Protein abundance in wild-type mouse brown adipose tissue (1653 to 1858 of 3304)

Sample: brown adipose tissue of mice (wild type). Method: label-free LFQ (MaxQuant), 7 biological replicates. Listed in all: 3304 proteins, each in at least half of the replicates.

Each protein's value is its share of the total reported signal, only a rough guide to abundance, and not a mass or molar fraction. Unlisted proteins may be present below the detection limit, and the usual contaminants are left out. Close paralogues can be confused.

| rank | symbol | protein id | protein name | share (ppm) | found in |
| --- | --- | --- | --- | --- | --- |
| 1653 | Trim28 | Q62318 | Transcription intermediary factor 1-beta | 57 | 7/7 |
| 1654 | Orm1 | Q60590 | Alpha-1-acid glycoprotein 1 | 57 | 7/7 |
| 1655 | Hdhd3 | Q9CYW4 | Haloacid dehalogenase-like hydrolase domain-containing protein 3 | 57 | 7/7 |
| 1656 | Dctn3 | Q9Z0Y1 | Dynactin subunit 3 | 56 | 7/7 |
| 1657 | Lama2 | Q60675 | Laminin subunit alpha-2 | 56 | 7/7 |
| 1658 | Atp6v0d1 | P51863 | V-type proton ATPase subunit d 1 | 56 | 7/7 |
| 1659 | Mff | Q6PCP5 | Mitochondrial fission factor | 56 | 7/7 |
| 1660 | Pea15 | Q62048 | Astrocytic phosphoprotein PEA-15 | 56 | 7/7 |
| 1661 | Pacsin2 | Q9WVE8 | Protein kinase C and casein kinase substrate in neurons protein 2 | 56 | 7/7 |
| 1662 | Pak2 | Q8CIN4 | Serine/threonine-protein kinase PAK 2 | 56 | 7/7 |
| 1663 | Nars1 | Q8BP47 | Asparagine--tRNA ligase, cytoplasmic | 56 | 7/7 |
| 1664 | Acp6 | Q8BP40 | Lysophosphatidic acid phosphatase type 6 | 56 | 7/7 |
| 1665 | Mrpl41 | Q9CQN7 | Large ribosomal subunit protein mL41 | 56 | 7/7 |
| 1666 | Magohb/Magoh | Q9CQL1 | Protein mago nashi homolog 2 | 56 | 7/7 |
| 1667 | Lpp | Q8BFW7 | Lipoma-preferred partner homolog | 56 | 7/7 |
| 1668 | Nudt7 | Q99P30 | Peroxisomal coenzyme A diphosphatase NUDT7 | 56 | 7/7 |
| 1669 | Snf8 | Q9CZ28 | Vacuolar-sorting protein SNF8 | 56 | 7/7 |
| 1670 | Prep | Q9QUR6 | Prolyl endopeptidase | 56 | 7/7 |
| 1671 | Hprt1 | P00493 | Hypoxanthine-guanine phosphoribosyltransferase | 56 | 7/7 |
| 1672 | Pex19 | Q8VCI5 | Peroxisomal biogenesis factor 19 | 56 | 7/7 |
| 1673 | Ppp1r1a | Q9ERT9 | Protein phosphatase 1 regulatory subunit 1A | 56 | 7/7 |
| 1674 | Arpc5l | Q9D898 | Actin-related protein 2/3 complex subunit 5-like protein | 56 | 7/7 |
| 1675 | Tmem120a | Q8C1E7 | Transmembrane protein 120A | 56 | 7/7 |
| 1676 | Acy3 | Q91XE4 | N-acyl-aromatic-L-amino acid amidohydrolase (carboxylate-forming) | 56 | 7/7 |
| 1677 | Arsa | P50428 | Arylsulfatase A | 56 | 7/7 |
| 1678 | Shank3 | Q4ACU6 | SH3 and multiple ankyrin repeat domains protein 3 | 56 | 7/7 |
| 1679 | Oxsr1 | Q6P9R2 | Serine/threonine-protein kinase OSR1 | 56 | 7/7 |
| 1680 | Mid1ip1 | Q9CQ20 | Mid1-interacting protein 1 | 56 | 5/7 |
| 1681 | Lactb2 | Q99KR3 | Endoribonuclease LACTB2 | 56 | 7/7 |
| 1682 | Add3 | Q9QYB5 | Gamma-adducin | 56 | 7/7 |
| 1683 | Trappc3 | O55013 | Trafficking protein particle complex subunit 3 | 56 | 7/7 |
| 1684 | Map2k2 | Q63932 | Dual specificity mitogen-activated protein kinase kinase 2 | 55 | 7/7 |
| 1685 | Hpcal1/Hpca | P62748 | Hippocalcin-like protein 1 | 55 | 7/7 |
| 1686 | V9GZG5 | V9GZG5 | Glutamine synthetase | 55 | 6/7 |
| 1687 | Mrpl43 | Q99N89 | Large ribosomal subunit protein mL43 | 55 | 7/7 |
| 1688 | Camk2d | Q6PHZ2 | Calcium/calmodulin-dependent protein kinase type II subunit delta | 55 | 7/7 |
| 1689 | Mrpl24 | Q9CQ06 | Large ribosomal subunit protein uL24m | 55 | 7/7 |
| 1690 | Serpinb9 | O08797 | Leukocyte elastase inhibitor | 55 | 7/7 |
| 1691 | Stt3b | Q3TDQ1 | Dolichyl-diphosphooligosaccharide--protein glycosyltransferase subunit STT3B | 55 | 7/7 |
| 1692 | Sec31a | Q3UPL0 | Protein transport protein Sec31A | 55 | 7/7 |
| 1693 | Hacd3 | Q8K2C9 | Very-long-chain (3R)-3-hydroxyacyl-CoA dehydratase 3 | 55 | 7/7 |
| 1694 | Rimoc1 | Q8BR90 | RAB7A-interacting MON1-CCZ1 complex subunit 1 | 55 | 7/7 |
| 1695 | Dlg1 | Q811D0 | Disks large homolog 1 | 55 | 7/7 |
| 1696 | Stx4 | P70452 | Syntaxin-4 | 55 | 7/7 |
| 1697 | Vars1 | Q9Z1Q9 | Valine--tRNA ligase | 55 | 7/7 |
| 1698 | Tnnc1 | P19123 | Troponin C, slow skeletal and cardiac muscles | 55 | 4/7 |
| 1699 | Klhl26 | Q8BGY4 | Kelch-like protein 26 | 55 | 4/7 |
| 1700 | Mrps25 | Q9D125 | Small ribosomal subunit protein mS25 | 54 | 7/7 |
| 1701 | Uso1 | Q9Z1Z0 | General vesicular transport factor p115 | 54 | 7/7 |
| 1702 | Lin7c | O88952 | Protein lin-7 homolog C | 54 | 7/7 |
| 1703 | Serpinf2 | Q61247 | Alpha-2-antiplasmin | 54 | 7/7 |
| 1704 | Aldh3b2 | E9Q3E1 | Aldehyde dehydrogenase family 3 member B2 | 54 | 7/7 |
| 1705 | Dkc1 | Q9ESX5 | H/ACA ribonucleoprotein complex subunit DKC1 | 54 | 7/7 |
| 1706 | Hmgcs2 | P54869 | Hydroxymethylglutaryl-CoA synthase, mitochondrial | 54 | 7/7 |
| 1707 | Rtn2 | O70622 | Reticulon-2 | 54 | 5/7 |
| 1708 | Ap2s1 | P62743 | AP-2 complex subunit sigma | 54 | 7/7 |
| 1709 | Mrps15 | Q9DC71 | Small ribosomal subunit protein uS15m | 54 | 7/7 |
| 1710 | Col1a1 | P11087 | Collagen alpha-1(I) chain | 54 | 7/7 |
| 1711 | Fmc1 | Q9CR13 | Protein FMC1 homolog | 54 | 6/7 |
| 1712 | Rbx1 | P62878 | E3 ubiquitin-protein ligase RBX1 | 54 | 7/7 |
| 1713 | Mrpl58 | Q8R035 | Large ribosomal subunit protein mL62 | 54 | 7/7 |
| 1714 | Gfm2 | Q8R2Q4 | Ribosome-releasing factor 2, mitochondrial | 54 | 7/7 |
| 1715 | Flnc | Q8VHX6 | Filamin-C | 54 | 5/7 |
| 1716 | Btnl9 | Q8BJE2 | Butyrophilin-like protein 9 | 54 | 7/7 |
| 1717 | Gnai1 | B2RSH2 | Guanine nucleotide-binding protein G(i) subunit alpha-1 | 53 | 7/7 |
| 1718 | Rras2 | P62071 | Ras-related protein R-Ras2 | 53 | 7/7 |
| 1719 | Snrpg | P62309 | Small nuclear ribonucleoprotein G | 53 | 5/7 |
| 1720 | Sult1a1 | E9QNL5 | Sulfotransferase | 53 | 7/7 |
| 1721 | Mrpl33 | Q9CQP0 | Large ribosomal subunit protein bL33m | 53 | 6/7 |
| 1722 | Ctnnb1 | Q02248 | Catenin beta-1 | 53 | 7/7 |
| 1723 | Cops5 | O35864 | COP9 signalosome complex subunit 5 | 53 | 7/7 |
| 1724 | Nudt2 | P56380 | Bis(5'-nucleosyl)-tetraphosphatase [asymmetrical] | 53 | 7/7 |
| 1725 | Pdap1 | Q3UHX2 | 28 kDa heat- and acid-stable phosphoprotein | 53 | 7/7 |
| 1726 | Hk1 | P17710 | Hexokinase-1 | 53 | 7/7 |
| 1727 | Nono | Q99K48 | Non-POU domain-containing octamer-binding protein | 53 | 7/7 |
| 1728 | Magt1 | Q9CQY5 | Dolichyl-diphosphooligosaccharide--protein glycosyltransferase subunit MAGT1 | 53 | 7/7 |
| 1729 | Txnl1 | Q8CDN6 | Thioredoxin-like protein 1 | 53 | 7/7 |
| 1730 | Itih2 | Q61703 | Inter-alpha-trypsin inhibitor heavy chain H2 | 52 | 7/7 |
| 1731 | Sh3bgrl3 | Q91VW3 | SH3 domain-binding glutamic acid-rich-like protein 3 | 52 | 7/7 |
| 1732 | Cisd2 | Q9CQB5 | CDGSH iron-sulfur domain-containing protein 2 | 52 | 5/7 |
| 1733 | Rheb | Q921J2 | GTP-binding protein Rheb | 52 | 7/7 |
| 1734 | Asah1 | Q9WV54 | Acid ceramidase | 52 | 7/7 |
| 1735 | Sf3b3 | Q921M3 | Splicing factor 3B subunit 3 | 52 | 7/7 |
| 1736 | Pon2 | Q62086 | Serum paraoxonase/arylesterase 2 | 52 | 7/7 |
| 1737 | L2hgdh | Q91YP0 | L-2-hydroxyglutarate dehydrogenase, mitochondrial | 52 | 7/7 |
| 1738 | Cd300lg | Q1ERP8 | CMRF35-like molecule 9 | 52 | 7/7 |
| 1739 | Brcc3 | P46737 | Lys-63-specific deubiquitinase BRCC36 | 52 | 7/7 |
| 1740 | Cd38 | P56528 | ADP-ribosyl cyclase/cyclic ADP-ribose hydrolase 1 | 52 | 7/7 |
| 1741 | Gimap4 | Q99JY3 | GTPase IMAP family member 4 | 52 | 7/7 |
| 1742 | Mrpl13 | Q9D1P0 | Large ribosomal subunit protein uL13m | 52 | 7/7 |
| 1743 | Lipt1 | Q8VCM4 | Lipoyl amidotransferase LIPT1, mitochondrial | 52 | 7/7 |
| 1744 | Ctnnd1 | E9Q8Z5 | Catenin delta 1 | 52 | 7/7 |
| 1745 | Echdc2 | Q3TLP5 | Enoyl-CoA hydratase domain-containing protein 2, mitochondrial | 52 | 7/7 |
| 1746 | Crls1 | Q80ZM8 | Cardiolipin synthase (CMP-forming) | 52 | 7/7 |
| 1747 | Hmbs | P22907 | Porphobilinogen deaminase | 52 | 7/7 |
| 1748 | Timm17a | Q9Z0V8 | Mitochondrial import inner membrane translocase subunit Tim17-A | 52 | 7/7 |
| 1749 | Nfia | Q02780 | Nuclear factor 1 A-type | 51 | 7/7 |
| 1750 | Tmem177 | Q8BPE4 | Transmembrane protein 177 | 51 | 6/7 |
| 1751 | Tiprl | Q8BH58 | TIP41-like protein | 51 | 7/7 |
| 1752 | Ptpmt1 | Q66GT5 | Phosphatidylglycerophosphatase and protein-tyrosine phosphatase 1 | 51 | 7/7 |
| 1753 | Septin10 | Q8C650 | Septin-10 | 51 | 7/7 |
| 1754 | Dpep1 | P31428 | Dipeptidase 1 | 51 | 7/7 |
| 1755 | Cyfip1 | Q7TMB8 | Cytoplasmic FMR1-interacting protein 1 | 51 | 7/7 |
| 1756 | Cbx3 | P23198 | Chromobox protein homolog 3 | 51 | 7/7 |
| 1757 | Nedd4l | Q8CFI0 | E3 ubiquitin-protein ligase NEDD4-like | 51 | 7/7 |
| 1758 | Enpep | P16406 | Glutamyl aminopeptidase | 51 | 7/7 |
| 1759 | Tppp | Q7TQD2 | Tubulin polymerization-promoting protein | 51 | 7/7 |
| 1760 | Arl6ip5 | Q8R5J9 | PRA1 family protein 3 | 51 | 7/7 |
| 1761 | Lsm7 | Q9CQQ8 | U6 snRNA-associated Sm-like protein LSm7 | 51 | 5/7 |
| 1762 | Sub1 | P11031 | Activated RNA polymerase II transcriptional coactivator p15 | 51 | 7/7 |
| 1763 | Mrpl17 | Q9D8P4 | Large ribosomal subunit protein bL17m | 51 | 7/7 |
| 1764 | Polr2a | P08775 | DNA-directed RNA polymerase II subunit RPB1 | 51 | 7/7 |
| 1765 | Skt | A2AQ25 | Sickle tail protein | 51 | 7/7 |
| 1766 | Ndufaf2 | Q59J78 | NADH dehydrogenase [ubiquinone] 1 alpha subcomplex assembly factor 2 | 51 | 7/7 |
| 1767 | Rer1 | Q9CQU3 | Protein RER1 | 51 | 7/7 |
| 1768 | Shmt2 | Q9CZN7 | Serine hydroxymethyltransferase, mitochondrial | 51 | 7/7 |
| 1769 | Gps1 | Q99LD4 | COP9 signalosome complex subunit 1 | 51 | 7/7 |
| 1770 | Atad1 | Q9D5T0 | Outer mitochondrial transmembrane helix translocase | 50 | 7/7 |
| 1771 | Atp6v1c1 | Q9Z1G3 | V-type proton ATPase subunit C 1 | 50 | 7/7 |
| 1772 | Isoc2b | Q9DCC7 | Isochorismatase domain-containing protein 2B | 50 | 7/7 |
| 1773 | Cyb5r1 | Q9DB73 | NADH-cytochrome b5 reductase 1 | 50 | 7/7 |
| 1774 | Hrg | Q9ESB3 | Histidine-rich glycoprotein | 50 | 7/7 |
| 1775 | Eif4a3 | Q91VC3 | Eukaryotic initiation factor 4A-III | 50 | 7/7 |
| 1776 | Dpm1 | O70152 | Dolichol-phosphate mannosyltransferase subunit 1 | 50 | 7/7 |
| 1777 | Rida | P52760 | 2-iminobutanoate/2-iminopropanoate deaminase | 50 | 7/7 |
| 1778 | Kpna3 | O35344 | Importin subunit alpha-4 | 50 | 7/7 |
| 1779 | Ormdl3 | Q9CPZ6 | ORM1-like protein 3 | 50 | 7/7 |
| 1780 | Gorasp2 | Q99JX3 | Golgi reassembly-stacking protein 2 | 50 | 7/7 |
| 1781 | Phpt1 | Q9DAK9 | 14 kDa phosphohistidine phosphatase | 50 | 7/7 |
| 1782 | Sec24c | A0A286YDI8 | SEC24 homolog C, COPII coat complex component | 50 | 7/7 |
| 1783 | Tsn | Q62348 | Translin | 50 | 7/7 |
| 1784 | Ppp1r7 | Q3UM45 | Protein phosphatase 1 regulatory subunit 7 | 49 | 7/7 |
| 1785 | Snx6 | Q6P8X1 | Sorting nexin-6 | 49 | 7/7 |
| 1786 | Mipep | A6H611 | Mitochondrial intermediate peptidase | 49 | 7/7 |
| 1787 | Mix23 | Q8R3Q6 | Protein MIX23 | 49 | 7/7 |
| 1788 | Rab3d | P35276 | Ras-related protein Rab-3D | 49 | 7/7 |
| 1789 | Itga6 | Q61739 | Integrin alpha-6 | 49 | 7/7 |
| 1790 | Pecr | Q99MZ7 | Peroxisomal trans-2-enoyl-CoA reductase | 49 | 7/7 |
| 1791 | Plcb4 | Q91UZ1 | Phosphoinositide phospholipase C | 49 | 7/7 |
| 1792 | Snx3 | O70492 | Sorting nexin-3 | 49 | 7/7 |
| 1793 | Hmga1 | P17095 | High mobility group protein HMG-I/HMG-Y | 49 | 7/7 |
| 1794 | Marchf5 | Q3KNM2 | E3 ubiquitin-protein ligase MARCHF5 | 49 | 7/7 |
| 1795 | Slc25a16 | Q8C0K5 | Solute carrier family 25 member 16 | 49 | 7/7 |
| 1796 | Plcd1 | Q8R3B1 | 1-phosphatidylinositol 4,5-bisphosphate phosphodiesterase delta-1 | 49 | 7/7 |
| 1797 | Ahnak2 | A0A7N9VR94 | AHNAK nucleoprotein 2 | 49 | 7/7 |
| 1798 | Ilf2 | Q9CXY6 | Interleukin enhancer-binding factor 2 | 49 | 7/7 |
| 1799 | Tfg | Q9Z1A1 | TFG protein | 49 | 7/7 |
| 1800 | Pck2 | Q8BH04 | Phosphoenolpyruvate carboxykinase [GTP], mitochondrial | 49 | 7/7 |
| 1801 | Eif4e3 | Q9DBB5 | Eukaryotic translation initiation factor 4E type 3 | 49 | 7/7 |
| 1802 | Dad1 | P61804 | Dolichyl-diphosphooligosaccharide--protein glycosyltransferase subunit DAD1 | 49 | 5/7 |
| 1803 | Yars2 | Q8BYL4 | Tyrosine--tRNA ligase, mitochondrial | 49 | 7/7 |
| 1804 | Eif4b | Q8BGD9 | Eukaryotic translation initiation factor 4B | 49 | 7/7 |
| 1805 | Pecam1 | Q08481 | Platelet endothelial cell adhesion molecule | 49 | 7/7 |
| 1806 | Ruvbl1 | P60122 | RuvB-like 1 | 49 | 7/7 |
| 1807 | Abcb7 | Q61102 | Iron-sulfur clusters transporter ABCB7, mitochondrial | 49 | 7/7 |
| 1808 | Hnrnpdl | Q9Z130 | Heterogeneous nuclear ribonucleoprotein D-like | 48 | 6/7 |
| 1809 | Sirt5 | Q8K2C6 | NAD-dependent protein deacylase sirtuin-5, mitochondrial | 48 | 7/7 |
| 1810 | Srsf5 | O35326 | Serine/arginine-rich splicing factor 5 | 48 | 7/7 |
| 1811 | Myom1 | Q62234 | Myomesin-1 | 48 | 5/7 |
| 1812 | Dtymk | P97930 | Thymidylate kinase | 48 | 7/7 |
| 1813 | Maip1 | Q8BHE8 | m-AAA protease-interacting protein 1, mitochondrial | 48 | 7/7 |
| 1814 | Eif4ebp1 | Q60876 | Eukaryotic translation initiation factor 4E-binding protein 1 | 48 | 7/7 |
| 1815 | Adrm1 | Q9JKV1 | Proteasomal ubiquitin receptor ADRM1 | 48 | 7/7 |
| 1816 | Tmlhe | Q91ZE0 | Trimethyllysine dioxygenase, mitochondrial | 48 | 7/7 |
| 1817 | Chmp5 | Q9D7S9 | Charged multivesicular body protein 5 | 48 | 6/7 |
| 1818 | Mrpl30 | Q9D7N6 | Large ribosomal subunit protein uL30m | 48 | 7/7 |
| 1819 | Mrpl20 | Q9CQL4 | Large ribosomal subunit protein bL20m | 48 | 7/7 |
| 1820 | Hmgb3 | O54879 | High mobility group protein B3 | 48 | 6/7 |
| 1821 | Kpna6 | O35345 | Importin subunit alpha-7 | 48 | 7/7 |
| 1822 | Tmx2 | Q9D710 | Thioredoxin-related transmembrane protein 2 | 48 | 7/7 |
| 1823 | Coa7 | Q921H9 | Cytochrome c oxidase assembly factor 7 | 48 | 7/7 |
| 1824 | Arpc1a | Q9R0Q6 | Actin-related protein 2/3 complex subunit 1A | 48 | 7/7 |
| 1825 | Mbnl1 | Q9JKP5 | Muscleblind-like protein 1 | 48 | 7/7 |
| 1826 | Snx5 | Q9D8U8 | Sorting nexin-5 | 47 | 7/7 |
| 1827 | Eif5b | Q05D44 | Eukaryotic translation initiation factor 5B | 47 | 7/7 |
| 1828 | Cse1l | Q9ERK4 | Exportin-2 | 47 | 7/7 |
| 1829 | Capn1 | O35350 | Calpain-1 catalytic subunit | 47 | 7/7 |
| 1830 | Isg15 | Q64339 | Ubiquitin-like protein ISG15 | 47 | 6/7 |
| 1831 | Adck1 | Q9D0L4 | AarF domain-containing protein kinase 1 | 47 | 7/7 |
| 1832 | Stat1 | P42225 | Signal transducer and activator of transcription 1 | 47 | 7/7 |
| 1833 | Sec23a | Q01405 | Protein transport protein Sec23A | 47 | 7/7 |
| 1834 | Msi2 | Q920Q6 | RNA-binding protein Musashi homolog 2 | 47 | 7/7 |
| 1835 | F2 | P19221 | Prothrombin | 47 | 7/7 |
| 1836 | Tln2 | Q71LX4 | Talin-2 | 47 | 7/7 |
| 1837 | Nif3l1 | Q9EQ80 | NIF3-like protein 1 | 47 | 7/7 |
| 1838 | Mrps16 | Q9CPX7 | Small ribosomal subunit protein bS16m | 47 | 7/7 |
| 1839 | Khdrbs1 | Q60749 | KH domain-containing, RNA-binding, signal transduction-associated protein 1 | 47 | 7/7 |
| 1840 | Thrap3 | Q569Z6 | Thyroid hormone receptor-associated protein 3 | 47 | 7/7 |
| 1841 | Ccdc47 | Q9D024 | PAT complex subunit CCDC47 | 47 | 7/7 |
| 1842 | Igbp1 | Q61249 | Immunoglobulin-binding protein 1 | 47 | 7/7 |
| 1843 | Sec23ip | Q6NZC7 | SEC23-interacting protein | 47 | 7/7 |
| 1844 | Aimp2 | Q8R010 | Aminoacyl tRNA synthase complex-interacting multifunctional protein 2 | 47 | 7/7 |
| 1845 | Dock9 | Q8BIK4 | Dedicator of cytokinesis protein 9 | 47 | 7/7 |
| 1846 | Copz1 | P61924 | Coatomer subunit zeta-1 | 46 | 7/7 |
| 1847 | Cotl1 | Q9CQI6 | Coactosin-like protein | 46 | 7/7 |
| 1848 | Epb41l1 | Q9Z2H5 | Band 4.1-like protein 1 | 46 | 7/7 |
| 1849 | Emc2 | Q9CRD2 | ER membrane protein complex subunit 2 | 46 | 7/7 |
| 1850 | Acad11 | Q80XL6 | Acyl-CoA dehydrogenase family member 11 | 46 | 7/7 |
| 1851 | Pmvk | Q9D1G2 | Phosphomevalonate kinase | 46 | 6/7 |
| 1852 | Usp9x | P70398 | Ubiquitin carboxyl-terminal hydrolase 9X | 46 | 7/7 |
| 1853 | S2bpcox16 | E9PVN6 | Cytochrome c oxidase assembly protein COX16 homolog, mitochondrial | 46 | 7/7 |
| 1854 | Ufc1 | Q9CR09 | Ubiquitin-fold modifier-conjugating enzyme 1 | 46 | 7/7 |
| 1855 | Ecpas | Q6PDI5 | Proteasome adapter and scaffold protein ECM29 | 46 | 7/7 |
| 1856 | Tom1l2 | Q5SRX1 | TOM1-like protein 2 | 46 | 7/7 |
| 1857 | Arhgap1 | Q5FWK3 | Rho GTPase-activating protein 1 | 46 | 7/7 |
| 1858 | Pde3b | Q61409 | cGMP-inhibited 3',5'-cyclic phosphodiesterase 3B | 46 | 7/7 |